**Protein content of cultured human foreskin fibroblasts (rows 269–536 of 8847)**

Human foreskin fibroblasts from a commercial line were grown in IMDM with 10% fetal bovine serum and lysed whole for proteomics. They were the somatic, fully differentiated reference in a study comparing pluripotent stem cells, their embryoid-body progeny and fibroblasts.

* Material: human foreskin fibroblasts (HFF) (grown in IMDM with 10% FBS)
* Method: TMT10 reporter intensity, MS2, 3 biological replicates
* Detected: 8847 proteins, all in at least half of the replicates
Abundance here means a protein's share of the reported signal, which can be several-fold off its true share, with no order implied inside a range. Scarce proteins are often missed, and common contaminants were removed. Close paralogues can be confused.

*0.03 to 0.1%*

| Symbol | Protein |
| --- | --- |
| ABCF2 | ATP-binding cassette sub-family F member 2 |
| ACACA | Acetyl-CoA carboxylase 1 |
| ACADVL | Very long-chain specific acyl-CoA dehydrogenase, mitochondrial |
| ACAT1 | Acetyl-CoA acetyltransferase, mitochondrial |
| ACTR2 | Actin-related protein 2 |
| ACTR3 | Actin-related protein 3 |
| ADH5 | Alcohol dehydrogenase class-3 |
| AHCY | Adenosylhomocysteinase |
| ALCAM | CD166 antigen |
| ALDH1L2 | Mitochondrial 10-formyltetrahydrofolate dehydrogenase |
| ALDH7A1 | Alpha-aminoadipic semialdehyde dehydrogenase |
| ANXA4 | Annexin A4 |
| AP2M1 | AP-2 complex subunit mu |
| AP3D1 | AP-3 complex subunit delta-1 |
| ARHGAP1 | Rho GTPase-activating protein 1 |
| ARPC1A | Actin related protein 2/3 complex subunit 1A |
| ARPC2 | Actin-related protein 2/3 complex subunit 2 |
| ASCC3 | Activating signal cointegrator 1 complex subunit 3 |
| ATIC | Bifunctional purine biosynthesis protein ATIC |
| ATP6V1A | V-type proton ATPase catalytic subunit A |
| BZW1 | eIF5-mimic protein 2 |
| CAPN1 | Calpain-1 catalytic subunit |
| CAPN2 | Calpain-2 catalytic subunit |
| CAPZA1 | F-actin-capping protein subunit alpha-1 |
| CAPZB | F-actin-capping protein subunit beta |
| CARS1 | Cysteine--tRNA ligase, cytoplasmic |
| CAV1 | Caveolin-1 |
| CCAR2 | Cell cycle and apoptosis regulator protein 2 |
| CCDC80 | Coiled-coil domain-containing protein 80 |
| CDC37 | Hsp90 co-chaperone Cdc37 |
| CDC42BPB | Serine/threonine-protein kinase MRCK beta |
| CEP170 | Centrosomal protein of 170 kDa |
| CHD4 | Chromodomain-helicase-DNA-binding protein 4 |
| CLIC4 | Chloride intracellular channel protein 4 |
| CNN2 | Calponin-2 |
| CNOT1 | CCR4-NOT transcription complex subunit 1 |
| COL5A1 | Collagen alpha-1(V) chain |
| CTNNB1 | Catenin beta-1 |
| CTNND1 | Catenin delta-1 |
| CTPS1 | CTP synthase 1 |
| CUL4B | Cullin-4B |
| CYFIP1 | Cytoplasmic FMR1-interacting protein 1 |
| DAB2 | Disabled homolog 2 |
| DARS1 | Aspartate--tRNA ligase, cytoplasmic |
| DDB1 | DNA damage-binding protein 1 |
| DDX1 | ATP-dependent RNA helicase DDX1 |
| DDX21 | Nucleolar RNA helicase 2 |
| DDX3X | ATP-dependent RNA helicase DDX3X |
| DDX46 | Probable ATP-dependent RNA helicase DDX46 |
| DIAPH1 | Protein diaphanous homolog 1 |
| DNAJC13 | DnaJ homolog subfamily C member 13 |
| DOCK7 | Dedicator of cytokinesis protein 7 |
| DPP3 | Dipeptidyl peptidase 3 |
| DPP4 | Dipeptidyl peptidase 4 |
| DPYSL3 | Dihydropyrimidinase-related protein 3 |
| DYNC1LI1 | Cytoplasmic dynein 1 light intermediate chain 1 |
| ECPAS | Proteasome adapter and scaffold protein ECM29 |
| EEF1D | Elongation factor 1-delta |
| EGFR | Epidermal growth factor receptor |
| EIF3B | Eukaryotic translation initiation factor 3 subunit B |
| EIF3C | Eukaryotic translation initiation factor 3 subunit C |
| EIF4B | Eukaryotic translation initiation factor 4B |
| EIF4G3 | Eukaryotic translation initiation factor 4 gamma 3 |
| EIF5 | Eukaryotic translation initiation factor 5 |
| EIF5A/EIF5AL1 | Eukaryotic translation initiation factor 5A-1 |
| EPB41L2 | Erythrocyte membrane protein band 4.1 like 2 |
| ERBIN | Erbin |
| ERC1 | ELKS/Rab6-interacting/CAST family member 1 |
| ESYT1 | Extended synaptotagmin-1 |
| EZR | Ezrin |
| FAM114A1 | Protein NOXP20 |
| FAM120A | Constitutive coactivator of PPAR-gamma-like protein 1 |
| FKBP4 | Peptidyl-prolyl cis-trans isomerase FKBP4 |
| FLII | Protein flightless-1 homolog |
| GART | Trifunctional purine biosynthetic protein adenosine-3 |
| GBF1 | Golgi-specific brefeldin A-resistance guanine nucleotide exchange factor 1 |
| GLG1 | Golgi apparatus protein 1 |
| GLUD1 | Glutamate dehydrogenase 1, mitochondrial |
| GNAI2 | Guanine nucleotide-binding protein G(i) subunit alpha-2 |
| GSS | Glutathione synthetase |
| GSTO1 | Glutathione S-transferase omega-1 |
| GSTP1 | Glutathione S-transferase P |
| GTF2I | General transcription factor II-I |
| H1-5 | Histone H1.5 |
| HADHA | Trifunctional enzyme subunit alpha, mitochondrial |
| HECTD1 | E3 ubiquitin-protein ligase HECTD1 |
| HIP1 | Huntingtin-interacting protein 1 |
| HMGB1/HMGB1P1 | High mobility group protein B1 |
| HNRNPA1/HNRNPA1L2/HNRNPA1L3 | Heterogeneous nuclear ribonucleoprotein A1 |
| HNRNPA3 | Heterogeneous nuclear ribonucleoprotein A3 |
| HNRNPH1 | Heterogeneous nuclear ribonucleoprotein H |
| HNRNPL | Heterogeneous nuclear ribonucleoprotein L |
| HNRNPR | Heterogeneous nuclear ribonucleoprotein R |
| HP1BP3 | Heterochromatin protein 1-binding protein 3 |
| HSD17B4 | Peroxisomal multifunctional enzyme type 2 |
| HSPB1 | Heat shock protein beta-1 |
| HSPH1 | Heat shock protein 105 kDa |
| IKBIP | Inhibitor of nuclear factor kappa-B kinase-interacting protein |
| ILK | Scaffold protein ILK |
| IMMT | MICOS complex subunit MIC60 |
| ITGA2 | Integrin alpha-2 |
| ITGA6 | Integrin alpha-6 |
| KARS1 | Lysine--tRNA ligase |
| KHSRP | Far upstream element-binding protein 2 |
| KPNB1 | Importin subunit beta-1 |
| KRT7 | Keratin, type II cytoskeletal 7 |
| LAMB1 | Laminin subunit beta-1 |
| LAP3 | Cytosol aminopeptidase |
| LARP1 | La-related protein 1 |
| LASP1 | LIM and SH3 domain protein 1 |
| LMCD1 | LIM and cysteine-rich domains protein 1 |
| LMNB1 | Lamin-B1 |
| LRRC59 | Leucine-rich repeat-containing protein 59 |
| LRRFIP1 | Leucine-rich repeat flightless-interacting protein 1 |
| LTA4H | Leukotriene A-4 hydrolase |
| MATR3 | Matrin-3 |
| MCM7 | DNA replication licensing factor MCM7 |
| MDH2 | Malate dehydrogenase, mitochondrial |
| MDN1 | Midasin |
| MIA3 | Transport and Golgi organization protein 1 homolog |
| MME | Neprilysin |
| MPRIP | Myosin phosphatase Rho-interacting protein |
| MYL6 | Myosin light polypeptide 6 |
| MYO18A | Unconventional myosin-XVIIIa |
| MYO5A | Unconventional myosin-Va |
| MYO6 | Unconventional myosin-VI |
| MYO9B | Unconventional myosin-IXb |
| NASP | Nuclear autoantigenic sperm protein |
| NCKAP1 | Nck-associated protein 1 |
| NNT | NAD(P) transhydrogenase, mitochondrial |
| NOMO2 | BOS complex subunit NOMO2 |
| NPEPPS | Puromycin-sensitive aminopeptidase |
| NRDC | Nardilysin |
| NT5E | 5'-nucleotidase |
| NUDC | Nuclear migration protein nudC |
| NUP98 | Nuclear pore complex protein Nup98-Nup96 |
| OLA1 | Obg-like ATPase 1 |
| OPTN | Optineurin |
| P4HA1 | Prolyl 4-hydroxylase subunit alpha-1 |
| PAFAH1B1 | Platelet-activating factor acetylhydrolase IB subunit beta |
| PAK2 | Serine/threonine-protein kinase PAK 2 |
| PALLD | Palladin |
| PAPSS2 | Bifunctional 3'-phosphoadenosine 5'-phosphosulfate synthase 2 |
| PARK7 | Parkinson disease protein 7 |
| PARP1 | Poly [ADP-ribose] polymerase 1 |
| PCBP1 | Poly(rC)-binding protein 1 |
| PDCD11 | Protein RRP5 homolog |
| PDIA6 | Protein disulfide-isomerase A6 |
| PDLIM5 | PDZ and LIM domain protein 5 |
| PDLIM7 | PDZ and LIM domain protein 7 |
| PDS5A | Sister chromatid cohesion protein PDS5 homolog A |
| PFKP | ATP-dependent 6-phosphofructokinase, platelet type |
| PGM3 | Phosphoacetylglucosamine mutase |
| PHB2 | Prohibitin-2 |
| PITRM1 | Presequence protease, mitochondrial |
| PLOD3 | Multifunctional procollagen lysine hydroxylase and glycosyltransferase LH3 |
| POLR2A | DNA-directed RNA polymerase II subunit RPB1 |
| PPFIBP1 | Liprin-beta-1 |
| PPP2R1A | Serine/threonine-protein phosphatase 2A 65 kDa regulatory subunit A alpha isoform |
| PRDX2 | Peroxiredoxin-2 |
| PRDX6 | Peroxiredoxin-6 |
| PRKCA | Protein kinase C alpha type |
| PRKCSH | Glucosidase 2 subunit beta |
| PRP4K | Serine/threonine-protein kinase PRP4 homolog |
| PRPS1 | Ribose-phosphate pyrophosphokinase 1 |
| PSMC1 | 26S proteasome regulatory subunit 4 |
| PSMC2 | 26S proteasome regulatory subunit 7 |
| PSMC3 | 26S proteasome regulatory subunit 6A |
| PSMC5 | 26S proteasome regulatory subunit 8 |
| PSMD11 | 26S proteasome non-ATPase regulatory subunit 11 |
| PSMD3 | 26S proteasome non-ATPase regulatory subunit 3 |
| PSME3 | Proteasome activator complex subunit 3 |
| PTBP1 | Polypyrimidine tract-binding protein 1 |
| PTGR1 | Prostaglandin reductase 1 |
| PTK7 | Inactive tyrosine-protein kinase 7 |
| PTPN23 | Tyrosine-protein phosphatase non-receptor type 23 |
| PYGB | Glycogen phosphorylase, brain form |
| QARS1 | Glutamine--tRNA ligase |
| RAB1A | Ras-related protein Rab-1A |
| RAD50 | DNA repair protein RAD50 |
| RAI14 | Ankycorbin |
| RALGAPA1 | Ral GTPase-activating protein subunit alpha-1 |
| RANGAP1 | Ran GTPase-activating protein 1 |
| RDX | Radixin |
| RECQL | ATP-dependent DNA helicase Q1 |
| RNF213 | E3 ubiquitin-protein ligase RNF213 |
| RNH1 | Ribonuclease inhibitor |
| ROCK1 | Rho-associated protein kinase 1 |
| ROCK2 | Rho-associated protein kinase 2 |
| RPL10A | Large ribosomal subunit protein uL1 |
| RPL11 | Large ribosomal subunit protein uL5 |
| RPL6 | Large ribosomal subunit protein eL6 |
| RPL7 | Large ribosomal subunit protein uL30 |
| RPS19 | Small ribosomal subunit protein eS19 |
| RPS2 | Small ribosomal subunit protein uS5 |
| RPS4X | Small ribosomal subunit protein eS4, X isoform |
| RPS5 | Small ribosomal subunit protein uS7 |
| RPS9 | Small ribosomal subunit protein uS4 |
| RTCB | RNA-splicing ligase RtcB homolog |
| RTN4 | Reticulon-4 |
| S100A11 | Protein S100-A11 |
| SBDS | Ribosome maturation protein SBDS |
| SCIN | Scinderin |
| SEC23A | Protein transport protein Sec23A |
| SEPTIN11 | Septin-11 |
| SEPTIN7 | Septin-7 |
| SERBP1 | SERPINE1 mRNA-binding protein 1 |
| SERPINB2 | Plasminogen activator inhibitor 2 |
| SERPINE1 | Plasminogen activator inhibitor 1 |
| SF3B2 | Splicing factor 3B subunit 2 |
| SF3B3 | Splicing factor 3B subunit 3 |
| SKIC3 | Superkiller complex protein 3 |
| SLC25A3 | Solute carrier family 25 member 3 |
| SLC25A5 | ADP/ATP translocase 2 |
| SLK | STE20-like serine/threonine-protein kinase |
| SMARCA5 | SWI/SNF-related matrix-associated actin-dependent regulator of chromatin subfamily A member 5 |
| SMC3 | Structural maintenance of chromosomes protein 3 |
| SMC4 | Structural maintenance of chromosomes protein 4 |
| SMCHD1 | Structural maintenance of chromosomes flexible hinge domain-containing protein 1 |
| SMS | Spermine synthase |
| SMTN | Smoothelin |
| SPAG9 | C-Jun-amino-terminal kinase-interacting protein 4 |
| SPATS2L | SPATS2-like protein |
| SRP54 | Signal recognition particle subunit SRP54 |
| SRP68 | Signal recognition particle subunit SRP68 |
| SRP72 | Signal recognition particle subunit SRP72 |
| SRPRA | Signal recognition particle receptor subunit alpha |
| SRRM2 | Serine/arginine repetitive matrix protein 2 |
| SSB | Lupus La protein |
| SSRP1 | FACT complex subunit SSRP1 |
| STK10 | Serine/threonine-protein kinase 10 |
| SUCLG2 | Succinate--CoA ligase [GDP-forming] subunit beta, mitochondrial |
| SUPT16H | FACT complex subunit SPT16 |
| SYNE2 | Nesprin-2 |
| TALDO1 | Transaldolase |
| TARS1 | Threonine--tRNA ligase 1, cytoplasmic |
| THRAP3 | Thyroid hormone receptor-associated protein 3 |
| TJP1 | Zona occludens protein 1 |
| TOP1 | DNA topoisomerase 1 |
| TOP2A | DNA topoisomerase 2-alpha |
| TP53BP1 | TP53-binding protein 1 |
| TPD52L2 | Tumor protein D54 |
| TPM3 | Tropomyosin 3 |
| TPM4 | Tropomyosin alpha-4 chain |
| TPP2 | Tripeptidyl-peptidase 2 |
| TPT1 | Translationally-controlled tumor protein |
| TRAP1 | Heat shock protein 75 kDa, mitochondrial |
| TRIP11 | Thyroid receptor-interacting protein 11 |
| TUBB | Tubulin beta chain |
| TUBB6 | Tubulin beta-6 chain |
| TUFM | Elongation factor Tu, mitochondrial |
| TXN | Thioredoxin |
| TXNRD1 | Thioredoxin reductase 1, cytoplasmic |
| UAP1 | UDP-N-acetylhexosamine pyrophosphorylase |
| UBA6 | Ubiquitin-like modifier-activating enzyme 6 |
| UBAP2L | Ubiquitin-associated protein 2-like |
| UGP2 | UTP--glucose-1-phosphate uridylyltransferase |
| UNC45A | Protein unc-45 homolog A |
| UPF1 | Regulator of nonsense transcripts 1 |
| USP5 | Ubiquitin carboxyl-terminal hydrolase 5 |
| USP7 | Ubiquitin carboxyl-terminal hydrolase 7 |
| USP9X | Ubiquitin carboxyl-terminal hydrolase 9X |
| VARS1 | Valine--tRNA ligase |
| VDAC1 | Non-selective voltage-gated ion channel VDAC1 |
| WASHC2A | WASH complex subunit 2A |
| YBX1 | Y-box-binding protein 1 |
| YWHAG | 14-3-3 protein gamma |
| YWHAQ | 14-3-3 protein theta |